== DLD – Dihydrolipoyl dehydrogenase, mitochondrial, Homo sapiens (entries 1 to 254 of 1271) ==

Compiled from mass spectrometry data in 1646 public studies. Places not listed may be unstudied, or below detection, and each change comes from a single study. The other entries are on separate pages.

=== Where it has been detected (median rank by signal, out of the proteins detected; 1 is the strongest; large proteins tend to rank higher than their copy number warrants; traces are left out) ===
* HEK293T cells (Homo sapiens with Severe acute respiratory syndrome coronavirus 2)  no. 28 of 5200 (1 study)
* decidua  no. 23 of 1900 (1 study)
* interventricular septum  no. 54 of 5400 (1 study)
* left atrium  no. 60 of 5300 (1 study)
* right ventricle myocardium  no. 49 of 2600 (1 study)
* right atrium  no. 76 of 5200 (2 studies, 64 to 89)
* QH cells  no. 63 of 3500 (1 study)
* left ventricle myocardium  no. 66 of 2700 (3 studies, 31 to 120)
* left ventricle  no. 100 of 5000 (5 studies, 37 to 140)
* myocardium  no. 81 of 2800 (1 study)
* BxPC-3 cells  no. 92 of 3300 (3 studies, 91 to 400)
* Huh7 cells (Homo sapiens with MERS coronavirus)  no. 140 of 6900 (1 study)
* heart left ventricle  no. 99 of 3100 (5 studies, 47 to 130)
* right atrial appendage  no. 110 of 3900 (1 study)
* HMy2.C1R cells  no. 160 of 7700 (1 study)
* kidney tubulointerstitium  no. 160 of 6800 (1 study)
* germinal vesicle oocytes  no. 150 of 6000 (1 study)
* soleus muscle  no. 130 of 4700 (2 studies, 120 to 150)
* Huh7 cells (Homo sapiens with SARS coronavirus)  no. 160 of 6500 (1 study)
* 2-cell embryo  no. 160 of 6100 (1 study)
* PEO1 cells  no. 170 of 6300 (1 study)
* proximal tubular epithelial cells  no. 170 of 6400 (1 study)
* low-grade serous ovarian carcinoma cell lines  no. 160 of 5500 (1 study)
* SaOS-2 cells  no. 160 of 5400 (2 studies, 44 to 280)
* OV231 cells  no. 190 of 7200 (1 study)
* HEK293 Flp-In cells  no. 200 of 8400 (1 study)
* iPSC-derived cardioids  no. 150 of 4600 (1 study)
* esophageal epithelium  no. 110 of 2500 (1 study)
* heart  no. 110 of 2400 (6 studies, 71 to 220)
* VCaP cells  no. 180 of 6300 (2 studies, 88 to 280)
* LNCaP AI cells  no. 190 of 6700 (1 study)
* OE33 cells  no. 160 of 4600 (2 studies, 60 to 260)
* valve interstitial cells  no. 210 of 7600 (1 study)
* NCI-H292 cells  no. 110 of 2000 (1 study)
* pancreatic neuroendocrine neoplasm  no. 210 of 7000 (1 study)
* astrocytes (Homo sapiens with Human immunodeficiency virus 1 with Severe acute respiratory syndrome coronavirus 2)  no. 190 of 5600 (1 study)
* 451Lu cells  no. 160 of 4000 (1 study)
* acute myeloid leukemia cells  no. 170 of 4300 (1 study)
* WM-266-4 cells  no. 130 of 2500 (1 study)
* astrocytes (Homo sapiens with Severe acute respiratory syndrome coronavirus 2)  no. 200 of 5600 (1 study)
* HepaRG cells  no. 130 of 2200 (3 studies, 110 to 150)
* MEL202 R625G-DEG cells  no. 250 of 7900 (1 study)
* left atrial appendage  no. 140 of 2200 (1 study)
* sensorimotor cortex  no. 160 of 3200 (1 study)
* mammary epithelial and breast cancer cell lines  no. 190 of 4300 (1 study)
* N/TERT-1 keratinocytes  no. 240 of 6900 (1 study)
* kidney  no. 160 of 2700 (10 studies, middle half 100 to 270)
* Purkinje cells  no. 180 of 3400 (1 study)
* peripheral blood leukocytes  no. 190 of 4100 (1 study)
* cerebellum  no. 190 of 3700 (5 studies, 70 to 410)
* adrenal gland  no. 240 of 6300 (3 studies, 160 to 760)
* cerebellar cortex  no. 120 of 1500 (1 study)
* VM-Cub-1 cells  no. 150 of 2400 (1 study)
* KM12 cells  no. 230 of 5500 (2 studies, 180 to 280)
* brain  no. 200 of 4300 (6 studies, 120 to 370)
* iPSC-derived retinal pigment epithelium  no. 270 of 7600 (1 study)
* HCCLM3 cells  no. 240 of 5800 (1 study)
* DAOY cells  no. 250 of 5900 (2 studies, 150 to 350)
* adrenal medulla  no. 160 of 2400 (1 study)
* dorsolateral prefrontal cortex  no. 170 of 2800 (1 study)
* middle temporal gyrus  no. 190 of 3200 (1 study)
* BT12 cells  no. 160 of 2400 (1 study)
* ABC-1 cells  no. 190 of 3300 (1 study)
* T-ALL cells  no. 230 of 4800 (2 studies, 180 to 280)
* stem cell-derived cardiomyocyte aggregates  no. 210 of 4000 (1 study)
* cancer cell lines  no. 280 of 6900 (2 studies, 260 to 300)
* bile duct  no. 230 of 4600 (1 study)
* blastocyst  no. 260 of 5800 (1 study)
* AMO-1 cells  no. 210 of 3900 (2 studies, 180 to 240)
* mature monocyte-derived dendritic cells (Homo sapiens with human herpesvirus 2)  no. 210 of 3800 (1 study)
* NCI-H660 cells  no. 340 of 9500 (1 study)
* CD4+ CAR-T cells  no. 250 of 5100 (1 study)
* cerebral cortex  no. 260 of 5500 (5 studies, 190 to 320)
* CD34+ hematopoietic stem/progenitor cells  no. 290 of 7000 (1 study)
* urothelial cells (Homo sapiens with BK polyomavirus)  no. 300 of 7500 (1 study)
* LGG275 astrocytoma cells  no. 260 of 5300 (1 study)
* H441 cells  no. 310 of 7600 (3 studies, 130 to 510)
* renal proximal tubular epithelial cells  no. 310 of 7500 (1 study)
* THP-1 cells (Homo sapiens with Semliki Forest virus)  no. 250 of 4900 (1 study)
* urothelial cells  no. 310 of 7500 (1 study)
* colorectal cancer organoids  no. 240 of 4600 (4 studies, 97 to 600)
* MD55A3 cells  no. 320 of 7700 (1 study)
* peripheral blood leukemia cells  no. 270 of 5600 (3 studies, 240 to 320)
* peripheral blood AML blasts  no. 270 of 5500 (1 study)
* WM239A cells  no. 310 of 7200 (1 study)
* MEG-01 cells  no. 310 of 7300 (2 studies, 280 to 340)
* KMS-34 cells  no. 250 of 4700 (1 study)
* mature monocyte-derived dendritic cells (Homo sapiens with human herpesvirus 1)  no. 230 of 3800 (1 study)
* RKO cells  no. 270 of 5200 (9 studies, middle half 250 to 320)
* MCF7 and T47D cells  no. 320 of 7400 (1 study)
* EBC-1 cells  no. 270 of 5000 (2 studies, 250 to 280)
* LNCaP cells  no. 270 of 5000 (8 studies, middle half 210 to 340)
* entorhinal cortex  no. 260 of 4800 (1 study)
* colon goblet cells  no. 310 of 6800 (1 study)
* bladder cancer cell lines  no. 260 of 4900 (1 study)
* monocyte-derived mature dendritic cells  no. 240 of 3900 (1 study)
* mature monocyte-derived dendritic cells  no. 240 of 3800 (1 study)
* PeTa cells  no. 230 of 3700 (1 study)
* hippocampus  no. 250 of 4100 (4 studies, 120 to 310)
* GP2d cells  no. 300 of 6200 (1 study)
* paraganglioma  no. 230 of 3500 (1 study)
* cardiac organoids  no. 280 of 5200 (2 studies, 220 to 350)
* prostate tumor orthograft (Homo sapiens with Mus musculus)  no. 210 of 3000 (1 study)
* imBMEP-A cells  no. 230 of 3500 (1 study)
* muscle-tendon tissue  no. 220 of 3000 (1 study)
* diffuse intrinsic pontine glioma cells  no. 200 of 2600 (1 study)
* brain organoids (Homo sapiens with Oropouche virus)  no. 290 of 5200 (1 study)
* SK-N-SH cells  no. 230 of 3300 (1 study)
* synovial membrane  no. 330 of 7000 (1 study)
* premotor cortex  no. 240 of 3700 (1 study)
* mammary xenograft tumor (Homo sapiens with Mus musculus)  no. 360 of 8100 (1 study)
* frontal cortex  no. 240 of 3500 (6 studies, 67 to 470)
* AML cells  no. 310 of 6000 (3 studies, 300 to 340)
* K562 cells  no. 310 of 5900 (24 studies, middle half 250 to 390)
* endometrium  no. 260 of 4000 (1 study)
* 22Rv1 cells  no. 290 of 5100 (9 studies, middle half 270 to 540)
* renal proximal tubular epithelial cells (Homo sapiens with BK polyomavirus)  no. 350 of 7500 (1 study)
* THP-1 macrophages (Homo sapiens with Vaccinia virus)  no. 350 of 7200 (1 study)
* SW480 and SW620 cells  no. 250 of 3700 (1 study)
* perirhinal cortex  no. 290 of 4900 (1 study)
* UPMM3 cells  no. 230 of 3200 (1 study)
* CA1 region of hippocampus  no. 300 of 5300 (1 study)
* monocyte-derived mature dendritic cells (Homo sapiens with Human alphaherpesvirus 2)  no. 260 of 3900 (1 study)
* oocytes  no. 180 of 1900 (1 study)
* monocyte-derived mature dendritic cells (Homo sapiens with Human alphaherpesvirus 1)  no. 260 of 3900 (1 study)
* RH36 cells  no. 270 of 4300 (1 study)
* HBLAK cells  no. 210 of 2400 (1 study)
* 293T cells (Homo sapiens with Severe acute respiratory syndrome coronavirus 2)  no. 370 of 7600 (1 study)
* pancreatic stellate cells  no. 220 of 2600 (2 studies, 140 to 300)
* lymphoma cell lines  no. 410 of 9100 (1 study)
* skin organoid epidermis  no. 360 of 7100 (1 study)
* NCI-H1975 cells  no. 320 of 5500 (2 studies, 240 to 390)
* skeletal muscle fibers  no. 200 of 2200 (7 studies, 97 to 250)
* UT-7 cells  no. 330 of 5900 (1 study)
* tumor  no. 340 of 6200 (1 study)
* brainstem  no. 280 of 4000 (1 study)
* metastatic pancreatic ductal adenocarcinoma tumor  no. 360 of 7000 (1 study)
* BE(2)-C cells  no. 320 of 5400 (2 studies, 200 to 440)
* gingival epithelial cells  no. 150 of 1100 (1 study)
* kidney tubular epithelial cells  no. 420 of 9200 (1 study)
* UPMM2 cells  no. 240 of 3000 (1 study)
* iPSC-derived endothelial cells  no. 360 of 6700 (1 study)
* Expi293F cells  no. 260 of 3400 (1 study)
* OMM2.3 cells  no. 250 of 3300 (1 study)
* Huh7 cells (Homo sapiens with Severe acute respiratory syndrome coronavirus 2)  no. 340 of 5900 (2 studies, 160 to 520)
* MOLT-4 cells  no. 340 of 5600 (2 studies, 320 to 350)
* Caco-2 cells (Homo sapiens with Severe acute respiratory syndrome coronavirus 2)  no. 320 of 5100 (4 studies, 200 to 460)
* gastric cancer cell lines  no. 390 of 7500 (1 study)
* RPMI-8226 cells  no. 320 of 4900 (3 studies, 160 to 470)
* Flp-In 293 cells  no. 400 of 7700 (1 study)
* NUGC-4 cells  no. 220 of 2300 (1 study)
* choroid plexus organoids  no. 360 of 6300 (1 study)
* U1 cells (Homo sapiens with Human immunodeficiency virus 1)  no. 370 of 6400 (1 study)
* NLF cells  no. 280 of 3600 (1 study)
* HLE-B3 cells  no. 320 of 4600 (1 study)
* H4 cells  no. 330 of 5100 (1 study)
* type 1 skeletal muscle fibers  no. 200 of 1900 (1 study)
* MNT-1 cells  no. 350 of 5800 (2 studies, 260 to 450)
* patient-derived glioblastoma cells  no. 300 of 4100 (1 study)
* pheochromocytoma cells  no. 280 of 3600 (1 study)
* skeletal muscle  no. 220 of 2100 (17 studies, middle half 160 to 240)
* NALM-6 cells  no. 420 of 8100 (1 study)
* SEM cells  no. 420 of 8100 (1 study)
* prostate cancer organoids  no. 400 of 7100 (1 study)
* placental villi  no. 270 of 3200 (1 study)
* olfactory bulb  no. 260 of 3000 (2 studies, 250 to 270)
* Ewing sarcoma xenograft tumors (Homo sapiens with Mus musculus)  no. 360 of 5600 (1 study)
* colon cancer cells  no. 370 of 6100 (1 study)
* brown adipocytes  no. 260 of 3100 (1 study)
* induced hepatocytes  no. 360 of 5900 (1 study)
* placental villi (Homo sapiens with Zika virus)  no. 270 of 3200 (1 study)
* SK-N-SH cells (Homo sapiens with Severe acute respiratory syndrome coronavirus 2)  no. 330 of 4600 (1 study)
* NB4 cells  no. 340 of 4900 (2 studies, 240 to 430)
* SK-MEL-28 cells  no. 400 of 7000 (2 studies, 260 to 540)
* WaGa cells (Homo sapiens with Merkel cell polyomavirus)  no. 310 of 4200 (1 study)
* dentate gyrus  no. 340 of 4900 (1 study)
* transplanted colon organoids  no. 330 of 4700 (1 study)
* cardiac microtissue  no. 280 of 3300 (1 study)
* high-grade glioma  no. 290 of 3500 (2 studies, 270 to 300)
* MKN45 cells  no. 240 of 2400 (1 study)
* 3D bone model  no. 280 of 3300 (1 study)
* iPSC-derived cardiac cells  no. 400 of 6800 (1 study)
* SK-BR-3 cells  no. 370 of 5600 (3 studies, 350 to 970)
* retinal pigment epithelium  no. 410 of 7100 (1 study)
* PNT1A cells  no. 360 of 5300 (1 study)
* MKL-1 cells (Homo sapiens with Merkel cell polyomavirus)  no. 310 of 3900 (1 study)
* GAMG cells  no. 410 of 7000 (2 studies, 280 to 540)
* type 2 skeletal muscle fibers  no. 220 of 1900 (1 study)
* ovarian carcinoma  no. 330 of 4400 (1 study)
* 92-1 cells  no. 270 of 2900 (1 study)
* SK-N-SH cells (Homo sapiens with Japanese encephalitis virus)  no. 280 of 3200 (1 study)
* iPSC-derived astrocytes (Homo sapiens with JC polyomavirus)  no. 430 of 7600 (1 study)
* OV81.2 cells  no. 420 of 7200 (1 study)
* MDA-MB-435 cells  no. 220 of 2000 (1 study)
* SK-MEL-239 cells  no. 340 of 4700 (1 study)
* LS180 cells  no. 520 of 11000 (1 study)
* SK-N-SH cells (Homo sapiens with West Nile virus)  no. 280 of 3200 (1 study)
* bone marrow leukemic blasts  no. 240 of 2200 (1 study)
* brainstem organoids  no. 280 of 3000 (1 study)
* midbrain organoids  no. 330 of 4400 (2 studies, 300 to 370)
* primary hepatocytes  no. 360 of 4900 (3 studies, 320 to 460)
* motor cortex  no. 280 of 3000 (1 study)
* microglia  no. 440 of 7200 (1 study)
* iPSC-derived cardiomyocytes  no. 350 of 4600 (8 studies, middle half 170 to 490)
* AML blasts  no. 390 of 5800 (2 studies, 290 to 490)
* SeAx cells  no. 310 of 3500 (1 study)
* OPM-2 cells  no. 470 of 8100 (1 study)
* oral squamous cell carcinoma tissue  no. 220 of 1700 (1 study)
* metastatic tumor  no. 240 of 2100 (1 study)
* CD4+CCR6+ T cells  no. 370 of 5000 (1 study)
* pancreatic duct-like organoids  no. 380 of 5200 (2 studies, 280 to 470)
* SCC13 cells  no. 340 of 4400 (1 study)
* Huh7 xenograft tumor (Homo sapiens with Mus musculus)  no. 350 of 4400 (1 study)
* GSC456 glioblastoma stem cells  no. 440 of 7000 (1 study)
* A549 cells (Homo sapiens with Human adenovirus C serotype 5)  no. 390 of 5600 (1 study)
* iPSC-derived dopaminergic neurons  no. 490 of 8800 (1 study)
* H1299 cells  no. 450 of 7300 (3 studies, 220 to 950)
* differentiated neural progenitor cells  no. 410 of 5900 (1 study)
* glioma stem cells  no. 440 of 7000 (3 studies, 290 to 860)
* SK-N-BE(2) cells  no. 430 of 6600 (2 studies, 410 to 450)
* skin tumor  no. 430 of 6500 (1 study)
* SNU-C5 cells (Homo sapiens with Escherichia coli)  no. 510 of 9100 (1 study)
* 293T cells  no. 390 of 5400 (2 studies, 360 to 420)
* MM6 cells  no. 410 of 5900 (1 study)
* bone marrow plasma cells  no. 370 of 4900 (2 studies, 310 to 440)
* OE19 cells  no. 310 of 3200 (1 study)
* OKF6/TERT1 cells  no. 350 of 4100 (1 study)
* prefrontal cortex  no. 220 of 1600 (3 studies, 160 to 330)
* ME-1 cells  no. 410 of 5800 (1 study)
* HMC3 cells  no. 490 of 8100 (2 studies, 420 to 550)
* pancreatic cancer cells  no. 430 of 6300 (3 studies, 130 to 1100)
* T2 cells  no. 370 of 4700 (1 study)
* SW48 cells  no. 320 of 3400 (1 study)
* RD cells  no. 480 of 7700 (2 studies, 310 to 650)
* SU.86.86 cells  no. 490 of 7900 (1 study)
* iPSC-derived astrocytes  no. 450 of 6800 (4 studies, 260 to 940)
* KCNR cells  no. 510 of 8700 (1 study)
* occipital cortex  no. 340 of 3800 (1 study)
* granulosa cells  no. 350 of 4000 (4 studies, 230 to 1200)
* colon mucosa  no. 340 of 3700 (4 studies, 280 to 500)
* pancreatic β-like cell spheroids  no. 270 of 2400 (1 study)
* LP-1 cells  no. 500 of 8100 (1 study)
* nasal epithelium ALI culture (Homo sapiens with Severe acute respiratory syndrome coronavirus 2)  no. 360 of 4300 (1 study)
* PC-3 cells  no. 420 of 5800 (10 studies, middle half 390 to 450)
* LX-2 cells  no. 480 of 7300 (2 studies, 460 to 490)
* BT40 cells  no. 380 of 4600 (1 study)
* JeKo-1 cells  no. 420 of 5500 (1 study)
* iPSC-derived neural cells  no. 510 of 8300 (1 study)
* liver  no. 380 of 4700 (21 studies, middle half 350 to 590)
* SH-SY5Y cells  no. 470 of 7100 (15 studies, middle half 370 to 510)
* substantia nigra  no. 320 of 3200 (4 studies, 200 to 380)
* cultured cancer cells  no. 520 of 8300 (1 study)
* pluripotent stem cells  no. 430 of 5600 (1 study)
* jejunal enterocytes  no. 450 of 6200 (1 study)